**GTF2B (Transcription initiation factor IIB), Homo sapiens (entries 1 to 278 of 557)**

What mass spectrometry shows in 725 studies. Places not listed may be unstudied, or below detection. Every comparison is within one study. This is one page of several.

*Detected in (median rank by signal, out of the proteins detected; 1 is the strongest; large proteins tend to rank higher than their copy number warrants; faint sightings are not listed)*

hematopoietic stem cells; no. 220 of 3500 (1 study)
SK-MEL-239 cells; no. 690 of 4700 (1 study)
MFM223 and MDA-MB-231 cells; no. 910 of 6900 (1 study)
BJ-5ta cells; no. 1100 of 6400 (1 study)
kidney organoids; no. 800 of 3500 (1 study)
cervical squamous cell carcinoma cells; no. 1100 of 6300 (1 study)
SNU-C5 cells (Homo sapiens with Escherichia coli); no. 1500 of 9100 (1 study)
SK-MEL-28 cells; no. 1700 of 11000 (1 study)
HL-60 cells; no. 1200 of 5500 (4 studies, 640 to 3200)
SNU-C5 cells; no. 1500 of 8000 (1 study)
lymphoma cell lines; no. 1700 of 9100 (1 study)
fibroblasts (Homo sapiens with Human betaherpesvirus 5); no. 1500 of 6900 (1 study)
JJN-3 cells; no. 1700 of 8400 (1 study)
RC-K8 cells; no. 1600 of 7800 (1 study)
RERF-LC-KJ cells; no. 1100 of 3300 (1 study)
colon cancer cells; no. 1500 of 6100 (1 study)
1321N1 cells; no. 2000 of 11000 (1 study)
MOLT-4 cells; no. 1500 of 5600 (2 studies, 1400 to 1500)
RD cells (Homo sapiens with Enterovirus A71); no. 1000 of 2600 (1 study)
SK-MEL-147 cells; no. 1800 of 8000 (1 study)
CD4+ T cells; no. 1800 of 7700 (3 studies, 1700 to 3200)
LS180 cells; no. 2100 of 11000 (1 study)
memory T cells; no. 1500 of 5500 (1 study)
naive T cells; no. 1500 of 5400 (1 study)
T-ALL cells; no. 1800 of 7500 (1 study)
mobilized peripheral blood CD34+ cells; no. 1900 of 8300 (1 study)
KM12C cells; no. 1700 of 6800 (1 study)
SaOS-2 cells; no. 1600 of 5400 (2 studies, 930 to 2200)
HEL cells; no. 1600 of 5500 (1 study)
pancreatic stroma; no. 1600 of 5300 (1 study)
imBMEP-A cells; no. 1300 of 3500 (1 study)
NALM-6 cells; no. 2000 of 8100 (1 study)
cancer cell lines; no. 1800 of 6900 (2 studies, 1500 to 2100)
ABC-1 cells; no. 1300 of 3300 (1 study)
ovarian clear cell carcinoma cells; no. 1700 of 6100 (1 study)
frontal lobe; no. 1200 of 3000 (1 study)
trophectoderm-like cells; no. 2100 of 8600 (1 study)
OECM-1 cells; no. 1800 of 6700 (1 study)
Flp-In T-REx 293 cells; no. 2000 of 8300 (1 study)
LPS141 cells; no. 1900 of 6600 (1 study)
CD8+ CAR-T cells; no. 1800 of 6400 (1 study)
leukemic stem/progenitor cells; no. 2000 of 7800 (1 study)
skeletal muscle fibers; no. 1300 of 3200 (1 study)
NCI-H23 cells; no. 1800 of 6100 (2 studies, 950 to 2700)
cardiac organoids; no. 1900 of 6600 (1 study)
bladder cancer cell lines; no. 1700 of 4900 (1 study)
EA.hy926 cells; no. 2100 of 7900 (2 studies, 1700 to 2500)
A431 cells; no. 1900 of 6200 (4 studies, 1400 to 2200)
HPAC cells; no. 1900 of 6100 (1 study)
KM12SM cells; no. 2000 of 6700 (1 study)
medulloblastoma tumor; no. 2200 of 8300 (1 study)
choroid plexus organoids; no. 1900 of 6300 (1 study)
Jurkat cells; no. 1900 of 6200 (17 studies, middle half 1700 to 2400)
SK-MEL-2 cells; no. 2000 of 6600 (1 study)
colon; no. 1700 of 4600 (4 studies, 1100 to 1700)
MEG-01 cells; no. 2100 of 7300 (2 studies, 1900 to 2400)
HaCaT cells (Homo sapiens with Human alphaherpesvirus 1); no. 1900 of 5800 (1 study)
HCT116 cells; no. 1900 of 5700 (29 studies, middle half 1700 to 2100)
luminal progenitor cells; no. 1900 of 5800 (1 study)
Ramos cells; no. 1900 of 5500 (4 studies, 1700 to 2700)
RD cells; no. 2200 of 7700 (2 studies, 1700 to 2800)
BT-474 cells; no. 2000 of 6100 (3 studies, 1800 to 3000)
HEK293A cells; no. 1700 of 4400 (1 study)
ES-2 cells; no. 1800 of 4800 (1 study)
A431/CCKBR cells; no. 1500 of 3500 (1 study)
T cells; no. 1600 of 3900 (6 studies, 1400 to 2300)
exocrine pancreas parenchyma; no. 2000 of 5900 (1 study)
MOLM-13 cells; no. 2000 of 5800 (3 studies, 1300 to 3000)
iPSC-derived neuronal cells; no. 2300 of 7600 (1 study)
AC16 cells (Homo sapiens with Severe acute respiratory syndrome coronavirus 2); no. 1700 of 4400 (1 study)
head and neck squamous cell carcinoma tumor; no. 2500 of 9200 (1 study)
A2780 cells; no. 2100 of 6100 (4 studies, 1500 to 2900)
HCT-15 cells; no. 2000 of 5900 (2 studies, 1800 to 2200)
NCI-H1568 cells; no. 2200 of 7200 (1 study)
CD4+CCR6+ T cells; no. 1900 of 5000 (1 study)
KBM-7 cells; no. 2300 of 7500 (1 study)
neurons; no. 2000 of 5800 (1 study)
MD55A3 cells; no. 2300 of 7700 (1 study)
VL-17A cells; no. 2100 of 6100 (1 study)
lung adenocarcinoma cells; no. 2300 of 7100 (2 studies, 1000 to 3500)
HEL92.1.7 cells; no. 2100 of 5800 (1 study)
OCI-Ly1 cells; no. 2400 of 7900 (1 study)
double-positive cells; no. 2100 of 5800 (1 study)
NCI-H929 cells; no. 2500 of 8500 (1 study)
UM-UC-3 cells; no. 2000 of 5200 (1 study)
MV4-11 cells; no. 2200 of 6300 (6 studies, 1700 to 3300)
HMy2.C1R cells; no. 2400 of 7700 (1 study)
BxPC-3 cells; no. 1600 of 3400 (2 studies)
MOLT-16 cells; no. 1600 of 3400 (1 study)
MM.1S cells; no. 2100 of 5900 (7 studies, 1800 to 3000)
THP-1 cells; no. 2000 of 5000 (16 studies, middle half 1700 to 2300)
PSN1 cells; no. 2600 of 8900 (1 study)
hESC-derived organoids; no. 2400 of 7200 (1 study)
medulloblastoma; no. 2500 of 7700 (2 studies, 2200 to 2800)
U1 cells (Homo sapiens with Human immunodeficiency virus 1); no. 2300 of 6400 (1 study)
A549 cells (Homo sapiens with Simian adenovirus Y25 with Severe acute respiratory syndrome coronavirus 2); no. 2300 of 6400 (1 study)
H441 cells; no. 2500 of 7700 (2 studies, 2000 to 3000)
A673 cells; no. 2200 of 5900 (2 studies, 2000 to 2400)
iPSC-derived neural cells; no. 2600 of 8300 (1 study)
MelJuSo cells; no. 2300 of 6700 (1 study)
SiHa cells (Homo sapiens with Human papillomavirus type 16); no. 1800 of 3900 (1 study)
ML-2 cells; no. 2200 of 5800 (1 study)
BLM cells; no. 2500 of 7700 (1 study)
TEX cells; no. 2400 of 6800 (1 study)
MEL202 R625G-DEG cells; no. 2600 of 7900 (1 study)
mesangial cells; no. 2400 of 6800 (1 study)
C1R cells; no. 1400 of 2200 (1 study)
KYSE-270 cells; no. 2600 of 8300 (1 study)
Merkel cell carcinoma xenograft tumor (Homo sapiens with Mus musculus); no. 3000 of 11000 (1 study)
CD34+ hematopoietic stem/progenitor cells; no. 2400 of 7000 (1 study)
B cells; no. 2000 of 4900 (2 studies, 2000 to 2100)
melanoma; no. 2500 of 7400 (2 studies, 1800 to 3200)
giant cell tumor of bone cells; no. 2400 of 7000 (1 study)
cancer-associated fibroblasts; no. 2400 of 6700 (2 studies, 1900 to 2800)
KM12L4a cells; no. 2200 of 5600 (1 study)
colon organoids; no. 2500 of 7500 (1 study)
OCI-AML2 cells; no. 2100 of 5200 (2 studies, 1800 to 2500)
P12-ICHIKAWA cells; no. 1700 of 3300 (1 study)
LOUCY cells; no. 1800 of 3600 (1 study)
A1847 cells; no. 2000 of 4400 (1 study)
CCRF-CEM cells; no. 1800 of 3600 (1 study)
U937 cells; no. 2300 of 5800 (5 studies, 1700 to 3300)
NB1 cells; no. 2700 of 8300 (2 studies, 2100 to 3300)
hTERT RPE-1 cells; no. 2600 of 7800 (2 studies, 2200 to 3100)
HPB-ALL cells; no. 1700 of 3200 (1 study)
SD-1 cells; no. 2300 of 5700 (1 study)
AML blasts; no. 2300 of 5800 (2 studies, 2100 to 2400)
HaCaT cells; no. 2500 of 7100 (4 studies, 1700 to 2900)
osteosarcoma cells; no. 2500 of 7100 (1 study)
RS4;11 cells; no. 2300 of 5800 (1 study)
OCI-AML5 cells; no. 2300 of 5900 (1 study)
SH-SY5Y cells; no. 2600 of 7500 (10 studies, middle half 2400 to 3300)
HSB-2 cells; no. 1700 of 3300 (1 study)
HEK293 cells; no. 2500 of 6800 (37 studies, middle half 2300 to 2900)
OCI cells; no. 1600 of 2900 (1 study)
JHOC-5 cells; no. 2500 of 6900 (2 studies, 2100 to 2900)
SW620 cells; no. 2500 of 6700 (4 studies, 1900 to 2900)
DAOY cells; no. 2400 of 5900 (2 studies, 2200 to 2500)
neural stem cells; no. 2800 of 8400 (2 studies, 2400 to 3200)
monocytes; no. 1900 of 3900 (1 study)
CD4+ CAR-T cells; no. 2200 of 5100 (1 study)
U2OS cells; no. 2500 of 6400 (15 studies, middle half 2000 to 3000)
OVCAR-8 cells; no. 2500 of 6300 (2 studies, 2400 to 2500)
SCC13 cells; no. 2000 of 4400 (1 study)
LX-2 cells; no. 2600 of 7300 (2 studies, 2000 to 3300)
THP-1 cells (Homo sapiens with Mycobacterium marinum); no. 1700 of 3100 (1 study)
HEK293 Flp-In cells; no. 2900 of 8400 (1 study)
AsPC-1 cells; no. 2500 of 6700 (1 study)
SIG-M5 cells; no. 2400 of 5800 (1 study)
skin fibroblasts; no. 2700 of 7300 (2 studies, 1900 to 3400)
Ewing sarcoma cells; no. 2700 of 7300 (1 study)
Burkitt lymphoma tumor; no. 2200 of 4900 (1 study)
patient-derived glioblastoma cells; no. 2000 of 4100 (1 study)
451Lu cells; no. 2000 of 4000 (1 study)
T2 cells; no. 2200 of 4700 (1 study)
H1299 cells; no. 2700 of 7300 (3 studies, 2200 to 5100)
EBC-1 cells; no. 2700 of 7100 (1 study)
UT-7 cells; no. 2400 of 5900 (1 study)
A549-hACE2 cells; no. 2600 of 6700 (1 study)
SK-N-BE(2) cells (Homo sapiens with Human alphaherpesvirus 3); no. 2400 of 5600 (1 study)
spleen; no. 1800 of 3200 (1 study)
HEK293T cells; no. 2400 of 5600 (38 studies, middle half 2000 to 2800)
EOL-1 cells; no. 2400 of 5900 (1 study)
HLE-B3 cells; no. 2200 of 4600 (1 study)
22Rv1 cells; no. 2400 of 5500 (4 studies, 1800 to 3200)
tumor; no. 2500 of 6200 (1 study)
LP-1 cells; no. 2900 of 8100 (1 study)
neural progenitor cells; no. 2800 of 7300 (3 studies, 2000 to 3800)
RKO cells; no. 2300 of 5200 (7 studies, 1500 to 2900)
SKM-1 cells; no. 2500 of 6000 (1 study)
KM12 cells; no. 2400 of 5500 (2 studies, 2200 to 2600)
IGROV1 cells; no. 2300 of 5200 (1 study)
iPSC-derived dopaminergic neurons; no. 3000 of 8800 (1 study)
QBI-293 cells; no. 2700 of 7000 (1 study)
bone marrow plasma cells; no. 2300 of 4900 (2 studies, 2100 to 2500)
CHME3 cells; no. 2000 of 3800 (1 study)
KMS-34 cells; no. 2200 of 4700 (1 study)
SCaBER cells; no. 2400 of 5400 (1 study)
Ishikawa cells; no. 2700 of 6800 (1 study)
AC16 cells; no. 2600 of 6500 (2 studies, 2500 to 2800)
LS174T cells; no. 2300 of 4700 (2 studies, 2200 to 2300)
BeWo b30 cells; no. 2100 of 4000 (1 study)
A549-hACE2 cells (Homo sapiens with Severe acute respiratory syndrome coronavirus 2); no. 2700 of 6700 (1 study)
AML cells; no. 2500 of 5800 (4 studies, 1100 to 2900)
ME-1 cells; no. 2500 of 5800 (1 study)
SCC61 cells; no. 1900 of 3300 (1 study)
RPMI-8226 cells; no. 2600 of 6200 (2 studies, 2400 to 2800)
H460 cells; no. 2700 of 6500 (1 study)
MDA-MB-468 cells; no. 2600 of 6200 (4 studies, 2500 to 3000)
lung; no. 3100 of 8800 (3 studies, 2900 to 3500)
D283 Med cells; no. 3200 of 9600 (1 study)
HT-1080 cells; no. 2600 of 6200 (4 studies, 2200 to 2700)
T24 cells; no. 2500 of 5700 (3 studies, 880 to 3500)
A549 cells (Homo sapiens with Influenza A virus); no. 3100 of 8600 (3 studies, 2800 to 5100)
PC-3 cells; no. 2900 of 7500 (5 studies, 1800 to 3600)
SW480 cells; no. 2800 of 6900 (7 studies, 1300 to 3700)
peripheral blood mononuclear cells; no. 2600 of 6100 (4 studies, 1200 to 3000)
chronic lymphocytic leukemia cells; no. 2100 of 4000 (2 studies, 1600 to 2600)
induced neurons; no. 2900 of 7600 (3 studies, 1400 to 4600)
WaGa cells (Homo sapiens with Merkel cell polyomavirus); no. 2200 of 4200 (1 study)
fibroblasts; no. 2900 of 7300 (3 studies, 2800 to 3900)
IMR-90 cells; no. 2900 of 7500 (1 study)
NT2-D1 cells; no. 2400 of 4800 (1 study)
cultured breast cell line; no. 2800 of 6900 (1 study)
peripheral blood leukemia cells; no. 2600 of 5600 (3 studies, 2100 to 2800)
MUTZ-3 cells; no. 2200 of 4200 (1 study)
GP2d cells; no. 2700 of 6200 (1 study)
Calu-3 cells; no. 3000 of 7400 (2 studies, 2900 to 3000)
neutrophils; no. 2400 of 5000 (1 study)
SCC-25 cells; no. 2000 of 3300 (1 study)
regulatory T cells; no. 1900 of 3100 (1 study)
naive pluripotent stem cells; no. 2300 of 4300 (1 study)
HepG2 cells; no. 2900 of 7000 (16 studies, middle half 2500 to 3200)
THP-1 cells (Homo sapiens with Semliki Forest virus); no. 2400 of 4900 (1 study)
K029A cells; no. 2800 of 6600 (1 study)
PL-21 cells; no. 2600 of 5700 (1 study)
AMO-1 cells; no. 2200 of 3900 (2 studies, 1700 to 2700)
OPM-2 cells; no. 3100 of 8100 (1 study)
microglia; no. 3000 of 7200 (1 study)
CaOV3 cells; no. 2500 of 5000 (1 study)
KARPAS-45 cells; no. 2000 of 3400 (1 study)
Mono-Mac-6 cells; no. 2700 of 6000 (1 study)
Kasumi-1 cells; no. 2400 of 4500 (3 studies, 1800 to 3000)
A549 cells; no. 3000 of 7100 (18 studies, middle half 2500 to 3600)
ARPE-19 cells; no. 2900 of 6600 (2 studies, 2600 to 3100)
germinal vesicle oocytes; no. 2800 of 6000 (1 study)
T-REx-293 cells; no. 3000 of 7100 (2 studies, 2900 to 3100)
peripheral blood AML blasts; no. 2600 of 5500 (1 study)
induced regulatory T cells; no. 2100 of 3500 (1 study)
iPSC-derived microglia; no. 2900 of 6700 (2 studies, 2800 to 3000)
Huh7 cells (Homo sapiens with SARS coronavirus); no. 2900 of 6500 (1 study)
EGI-1 cells; no. 2700 of 5800 (1 study)
PeTa cells; no. 2200 of 3700 (1 study)
DLD-1 cells; no. 2200 of 3800 (9 studies, middle half 2000 to 2400)
MM6 cells; no. 2700 of 5900 (1 study)
PANC-1 cells; no. 3000 of 7200 (4 studies, 2400 to 3600)
NB4 cells; no. 2500 of 4900 (2 studies, 2300 to 2700)
NIH:OVCAR-3 cells; no. 2500 of 4900 (1 study)
conventional CD4+ T cells; no. 2000 of 3000 (1 study)
CD8+ T cells; no. 1900 of 2900 (1 study)
HAP1 cells; no. 3000 of 7100 (10 studies, middle half 2500 to 3300)
Hs 578T cells; no. 2700 of 5600 (2 studies, 2200 to 3200)
bone marrow mesenchymal stem cells; no. 3000 of 7100 (1 study)
OMM2.5 cells; no. 2100 of 3400 (1 study)
Huh7 cells; no. 3100 of 7400 (9 studies, middle half 3000 to 3600)
granulosa cells; no. 2700 of 5700 (1 study)
glioblastoma cells; no. 3100 of 7200 (3 studies, 3000 to 5300)
PEER cells; no. 2100 of 3400 (1 study)
CD3+ T cells; no. 2000 of 3100 (1 study)
KURAMOCHI cells; no. 2600 of 5100 (1 study)
SW1463 cells; no. 3400 of 8600 (1 study)
Flp-In 293 cells; no. 3200 of 7700 (1 study)
tonsil; no. 2600 of 5000 (1 study)
THP-1 macrophages (Homo sapiens with Vaccinia virus); no. 3100 of 7200 (1 study)
activated CD4+ T cells; no. 2100 of 3400 (1 study)
NCI-H660 cells; no. 3500 of 9500 (1 study)
Calu-3 cells (Homo sapiens with Severe acute respiratory syndrome coronavirus 2); no. 3100 of 7400 (3 studies, 2200 to 3200)
SET-2 cells; no. 2800 of 5900 (1 study)
MDA-MB-231 cells; no. 2800 of 5700 (21 studies, middle half 2200 to 3300)
exocrine pancreas; no. 2800 of 5800 (2 studies, 2700 to 2900)
iPSC-derived astrocytes; no. 3100 of 6900 (2 studies, 2000 to 4100)
pancreatic duct-like organoids; no. 2600 of 5000 (2 studies, 2500 to 2700)
pancreas; no. 2900 of 6200 (1 study)
AGS cells; no. 2700 of 5300 (3 studies, 1500 to 3000)
trophoblast stem cells; no. 2700 of 5200 (2 studies)
Ewing sarcoma xenograft tumors (Homo sapiens with Mus musculus); no. 2800 of 5600 (1 study)
SK-BR-3 cells; no. 2800 of 5700 (2 studies, 1700 to 3900)
blastocyst; no. 2800 of 5800 (1 study)
embryonic stem cells; no. 3200 of 7200 (5 studies, 1800 to 4900)
gastric cancer cell lines; no. 3200 of 7500 (1 study)
KG-1a cells; no. 2900 of 6000 (1 study)
Huh7 cells (Homo sapiens with Severe acute respiratory syndrome coronavirus 2); no. 2900 of 5900 (2 studies, 2000 to 3800)
SU.86.86 cells; no. 3300 of 7900 (1 study)
A375 cells; no. 2900 of 6100 (11 studies, middle half 2600 to 3200)
MO3.13 cells; no. 2100 of 3200 (1 study)
thymus; no. 2100 of 3100 (1 study)
GAMG cells; no. 3200 of 7400 (1 study)
IMR-32 cells; no. 2100 of 3200 (1 study)